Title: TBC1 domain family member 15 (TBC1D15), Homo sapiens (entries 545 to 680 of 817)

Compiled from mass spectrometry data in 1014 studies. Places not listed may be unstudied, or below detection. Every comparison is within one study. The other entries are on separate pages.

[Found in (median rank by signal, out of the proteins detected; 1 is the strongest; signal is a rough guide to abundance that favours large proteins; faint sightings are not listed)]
• frontal cortex  rank 2900 of 5300 (2 studies, 2500 to 3300)
• CCRF-CEM cells  rank 2400 of 3600 (1 study)
• occipital artery  rank 2600 of 4200 (1 study)
• monocyte-derived mature dendritic cells  rank 2500 of 3900 (1 study)
• pancreatic cancer cell lines  rank 2400 of 3500 (1 study)
• mature monocyte-derived dendritic cells (Homo sapiens with human herpesvirus 1)  rank 2500 of 3800 (1 study)
• NLF cells  rank 2400 of 3600 (1 study)
• KGN cells  rank 2700 of 4600 (2 studies, 2300 to 3200)
• skull bone marrow  rank 2700 of 4300 (1 study)
• entorhinal cortex  rank 2800 of 4800 (1 study)
• temporal lobe  rank 2500 of 3800 (1 study)
• myocardium  rank 3200 of 6000 (1 study)
• occipital cortex  rank 2500 of 3800 (1 study)
• enteroids  rank 3300 of 6300 (1 study)
• bladder cancer cell lines  rank 2900 of 4900 (1 study)
• QH cells  rank 2500 of 3500 (1 study)
• left atrium  rank 3000 of 5300 (1 study)
• skeletal muscle  rank 2800 of 4700 (3 studies, 260 to 3100)
• NCI-H23 cells  rank 3200 of 6100 (2 studies, 2000 to 4500)
• jejunal enteroids  rank 3400 of 6700 (1 study)
• Capan-2 cells  rank 2900 of 4900 (1 study)
• jejunal mucosa  rank 3400 of 6400 (1 study)
• naive pluripotent stem cells  rank 2800 of 4300 (1 study)
• patient-derived glioblastoma cells  rank 2700 of 4100 (1 study)
• gastric cancer cell lines  rank 3700 of 7500 (1 study)
• high-grade glioma  rank 2900 of 4600 (1 study)
• neurons  rank 3200 of 5800 (1 study)
• bile duct  rank 2900 of 4600 (1 study)
• NCI-H2030 cells  rank 3400 of 6200 (1 study)
• bronchial epithelial cells  rank 3200 of 5500 (1 study)
• ovarian carcinoma  rank 2900 of 4400 (1 study)
• aortic smooth muscle cells  rank 3100 of 5300 (1 study)
• dermal lymphatic endothelial cells  rank 3000 of 4600 (1 study)
• keratinocytes  rank 2800 of 4300 (3 studies, 2800 to 3000)
• KCNR cells  rank 4100 of 8700 (1 study)
• hippocampal graft (Homo sapiens with Mus musculus)  rank 3800 of 7600 (1 study)
• hepatic stellate cells  rank 3500 of 6400 (1 study)
• esophagus  rank 3400 of 5800 (3 studies, 2400 to 3400)
• temporal artery  rank 2900 of 4200 (1 study)
• organotypic epidermis  rank 3600 of 6700 (1 study)
• cerebral cortex  rank 3300 of 5600 (3 studies, 2800 to 4500)
• OE33 cells  rank 3300 of 5500 (1 study)
• Mast97 cells  rank 4200 of 8700 (1 study)
• heart  rank 2900 of 4200 (1 study)
• SK-N-SH cells (Homo sapiens with Severe acute respiratory syndrome coronavirus 2)  rank 3100 of 4600 (1 study)
• induced hepatocytes  rank 3500 of 5900 (1 study)
• MD55A3 cells  rank 4000 of 7700 (1 study)
• intestinal epithelial cell monolayers  rank 3400 of 5500 (1 study)
• SCaBER cells  rank 3300 of 5400 (1 study)
• SCC13 cells  rank 3000 of 4400 (1 study)
• HFF-1 cells (Homo sapiens with Human betaherpesvirus 5)  rank 3300 of 5100 (1 study)
• skin organoid epidermis  rank 3900 of 7100 (1 study)
• proximal tubular epithelial cells  rank 3700 of 6400 (1 study)
• N/TERT keratinocytes  rank 3200 of 4700 (1 study)
• luminal progenitor cells  rank 3600 of 5800 (1 study)
• lung microvascular endothelial cells  rank 3200 of 4600 (1 study)
• MAST109 cells  rank 4500 of 8700 (1 study)
• choroid plexus organoids  rank 3800 of 6300 (1 study)
• bronchial epithelial cells (Homo sapiens with Severe acute respiratory syndrome coronavirus 2)  rank 3500 of 5400 (1 study)
• KYSE-270 cells  rank 4400 of 8300 (1 study)
• KM12 cells  rank 4000 of 6700 (1 study)
• K029A cells  rank 4100 of 6600 (1 study)
• VL-17A cells  rank 3900 of 6100 (1 study)
• HaCaT cells (Homo sapiens with Human alphaherpesvirus 1)  rank 3800 of 5800 (1 study)
• bronchial epithelial cells (Homo sapiens with Severe acute respiratory syndrome-related coronavirus)  rank 3700 of 5400 (1 study)
• OV231 cells  rank 4300 of 7200 (1 study)
• PEO1 cells  rank 4100 of 6300 (1 study)
• SU.86.86 cells  rank 5300 of 7900 (1 study)

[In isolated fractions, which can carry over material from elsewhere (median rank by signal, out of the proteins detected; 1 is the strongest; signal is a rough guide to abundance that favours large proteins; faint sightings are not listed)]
• 16HBE14o- cells, microvesicles  rank 140 of 3800 (1 study)
• 16HBE14o- cells, microvesicles (Homo sapiens with Mycobacteroides abscessus)  rank 230 of 4500 (1 study)
• BV-173 cells, cell surface  rank 320 of 2500 (1 study)
• RT4 cells, amyloid fraction  rank 300 of 1300 (1 study)
• TOM-1 cells, cell surface  rank 400 of 2300 (1 study)
• HEK293T cells, extracellular vesicles  rank 430 of 2500 (1 study)
• K562 cells, lysosomal insoluble fraction  rank 530 of 3600 (1 study)
• HEK293T cells, lysosomes  rank 470 of 2600 (1 study)
• Huh7 cells, cytoplasm  rank 770 of 5700 (1 study)
• fibroblasts, cytosol  rank 820 of 6100 (1 study)
• HEK293T cells, gel filtration complex fractions  rank 430 of 1500 (1 study)
• PC-3 cells, extracellular vesicles  rank 680 of 3600 (1 study)
• fibroblasts, cytosol (Homo sapiens with Murine respirovirus)  rank 870 of 5900 (1 study)
• SUP-B15 cells, cell surface  rank 570 of 2300 (1 study)
• HBEC34-KT cells, culture medium  rank 910 of 5000 (1 study)
• SHEP21N cells, membranes  rank 840 of 3200 (1 study)
• IMR-90 cells, insoluble fraction  rank 1300 of 7300 (1 study)
• Jurkat cells, extracellular vesicles  rank 1100 of 4600 (1 study)
• HEK293 cells, cytosol  rank 950 of 3500 (1 study)
• K562 cells, NP-40-soluble fraction  rank 1200 of 5400 (1 study)
• A549 cells, late endosomes (Homo sapiens with Influenza A virus)  rank 1400 of 7200 (1 study)
• foreskin fibroblasts, cytoplasm  rank 1300 of 5900 (1 study)
• cerebral cortex, microvessels  rank 1500 of 6100 (1 study)
• angular gyrus, sarkosyl-insoluble fraction  rank 1700 of 7500 (1 study)
• spinal cord, synaptoneurosomes  rank 1600 of 5500 (1 study)
• IMR-90 cells, soluble fraction  rank 1800 of 7100 (1 study)
• engineered vascular tissue, ECM-enriched extract (guanidine)  rank 2000 of 7800 (1 study)
• engineered vascular tissue, soluble extract  rank 2100 of 8100 (1 study)
• A549 cells, early endosomes (Homo sapiens with Influenza A virus)  rank 2100 of 7400 (1 study)

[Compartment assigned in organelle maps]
• cytosol  U2OS cells, NCI-H1975 cells, Flp-In 293 cells, HEK293 cells, THP-1 cells, CFBE41o- cells, A549 cells

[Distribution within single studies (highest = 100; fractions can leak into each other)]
• pleura cancer cell lines 100, thyroid cancer cells 87, haematopoietic and lymphoid cancer cell lines 75, kidney cancer cell lines 74, down to biliary tract cancer cell lines 33
• T47D cells 100, HCC1143 cells 95, HCC1419 cells 90, CAL-51 cells 77, down to SUM149PT cells 56
• BT-549 cells 100, MDA-MB-453 cells 65, MDA-MB-468 cells 63, SUM185PE cells 61, down to HCC1937 cells 46
• BV-173 cells cell surface 100, TOM-1 cells cell surface 93, SUP-B15 cells cell surface 65
• ML-2 cells 100, EOL-1 cells 85, KG-1a cells 78, MV4-11 cells 75, down to MM6 cells 27
• A375 cells 100, SK-MEL-3 cells 84, G-361 cells 74, SH-4 cells 56, down to SK-MEL-1 cells 47
• COR-L24 cells 100, TT cells 42, KYSE-270 cells 16, SU.86.86 cells 7
• PLC/PRF/5 cells 100, Huh7 cells 95, HLE cells 93, SNU-387 cells 86, down to HepG2 cells 32
• LPS141 cells 100, SK-MEL-147 cells 64, SK-MEL-2 cells 63, Jurkat cells 47, down to NCI-H2030 cells 21
• U266 cells extracellular vesicles 100, H929 cells extracellular vesicles 48, MM.1S cells extracellular vesicles 15
• Panc 10.05 cells 100, HPAC cells 80, AsPC-1 cells 62, PANC-1 cells 46, down to SW1990 cells 40
• PLC/PRF/5 cells 100, Huh7 cells 95, HLE cells 94, SNU-387 cells 85, down to HepG2 cells 32
• CaOV3 cells 100, SK-OV-3 cells 73, A2780 cells 60, OVSAHO cells 60, down to KURAMOCHI cells 29
• bone marrow reticulocytes 100, reticulocytes 29
• fractions of neural stem cells: cytosol 100, whole 87, nucleus 37
• fractions of HEK293T cells: SEC61b-positive ER membrane vesicles 100, whole 56, microsomes 45

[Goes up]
• bone marrow (immature) reticulocytes vs circulating reticulocytes — human bone marrow reticulocytes vs human circulating reticulocytes isolated from peripheral blood — 3.2x (n=4)
• BT-549 triple-negative breast cancer cells vs non-tumorigenic MCF-10A cells — human BT-549 breast cancer cells vs human MCF-10A breast epithelial cells — 4.4x (n=9)
• SARS-CoV-2 infection (24 h) vs mock — human Calu-3 cells — 1.5x (n=3)
• 96 h after BCR stimulation vs before stimulation — primary chronic lymphocytic leukemia B cells from peripheral blood of patients, cultured ex vivo — 1.6x (n=6)
• 30 days of differentiation vs undifferentiated stem cells — human neocortex-derived neuroepithelial stem cell cultures — 3.1x (n=3)
• 60 days of differentiation vs undifferentiated stem cells — human neocortex-derived neuroepithelial stem cell cultures — 2.4x (n=3)
• 90 days of differentiation vs undifferentiated stem cells — human neocortex-derived neuroepithelial stem cell cultures — 2.9x (n=3)
• 120 days of differentiation vs undifferentiated stem cells — human neocortex-derived neuroepithelial stem cell cultures — 1.9x (n=2)
• MG132 vs untreated, in wild type — mitochondria isolated from human HEK293 cells — 1.8x (n=3)
• LYSET knockout vs wild type — lysosomes purified from human HEK293T cells — 2.6x (n=3)
• 50 µM mitragynine (24 h) vs DMSO vehicle — human HT-29 colorectal adenocarcinoma cells — 1.6x (n=5)
• ATP6V1E1 knockdown vs non-targeting control — lysosomes isolated by Lyso-IP from human K562 CRISPRi cells (total lysosomal extract) — 3.1x (n=3)
• ruxolitinib vs untreated, both in hypoxia (1% O2) — mitochondria isolated from human MCF-7 cells — 3x
• MDA-MB-231 triple-negative breast cancer cells vs non-tumorigenic MCF-10A cells — human MDA-MB-231 breast cancer cells vs human MCF-10A breast epithelial cells — 1.5x (n=9)
• WEHI-092 (6 h) vs DMSO — human MDA-MB-231 breast cancer cells — 1.6x (n=5)
• U266 EVs vs MM.1s EVs — extracellular vesicles from human U266 multiple myeloma cells vs extracellular vesicles from human MM.1s multiple myeloma cells — 6.2x (n=3)

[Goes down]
• dBET6-resistant vs parental — human A1847 ovarian cancer cells — 1.5x (n=4)
• doxycycline-induced EWSR1-FLI1 knockdown vs untreated — human A673 Ewing sarcoma cells with doxycycline-inducible EWSR1-FLI1 shRNA — 1.7x (n=3)
• 24 h after induction vs uninduced, both DMSO vehicle — chromatin fraction of human BLaER1 cells — 1.6x (n=3)
• adipogenic differentiation (14 days) vs undifferentiated — human bone marrow-derived mesenchymal stromal cells expanded in culture — 3.2x (n=5)
• paraquat (100 µM, 24 h) vs untreated — primary human brain microvascular endothelial cells — 1.7x (n=3)
• SARS-CoV infection vs mock, both vehicle-treated — primary normal human bronchial epithelial cells (NHBE) grown in culture — 1.6x (n=6)